Rattus norvegicus DNA ligase (LOC100911727) [F1M8E6]

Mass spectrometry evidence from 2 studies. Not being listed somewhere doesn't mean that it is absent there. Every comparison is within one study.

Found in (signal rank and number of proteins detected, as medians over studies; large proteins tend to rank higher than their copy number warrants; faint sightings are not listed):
* heart primordium | #710 of 7200 (1 study)
* thymus | #710 of 3800 (1 study)
* primitive heart tube | #1100 of 7100 (1 study)